== Rattus norvegicus Rasgrf2 (Ras-specific guanine nucleotide-releasing factor 2) [Q99JE4] ==

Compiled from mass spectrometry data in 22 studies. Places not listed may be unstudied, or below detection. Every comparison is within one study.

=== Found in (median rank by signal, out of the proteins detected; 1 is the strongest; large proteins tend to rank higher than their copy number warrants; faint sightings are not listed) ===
lateral septum; #950 of 3800 (1 study)
neocortex; #1100 of 3300 (1 study)
medial prefrontal cortex; #1500 of 4500 (1 study)
frontal cortex; #1800 of 5800 (2 studies, 970 to 2600)
hippocampus; #1700 of 4600 (8 studies, middle half 1200 to 2200)
medial amygdala; #1700 of 4500 (1 study)
spinal cord; #2400 of 6000 (2 studies, 1500 to 3200)
brain; #2000 of 3600 (4 studies, 1600 to 2100)
cerebral cortex; #2100 of 3900 (1 study)
neurointermediate lobe of pituitary; #3300 of 7800 (1 study)
cerebellum molecular layer; #2900 of 5100 (1 study)
nucleus accumbens; #3900 of 5900 (2 studies, 3100 to 4600)

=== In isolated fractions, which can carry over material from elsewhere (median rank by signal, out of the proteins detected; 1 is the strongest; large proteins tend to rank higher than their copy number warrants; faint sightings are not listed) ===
frontal cortex, synaptosomes; #890 of 6700 (1 study)

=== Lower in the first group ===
right brain hemisphere of postnatal day 7 Wistar rat pups | hypoxia-ischemia with placebo vs sham surgery | 1.5x (n=12)
hippocampus of 8.5-month-old male rats | NHE6 knockout vs wild type | 1.4x (n=7)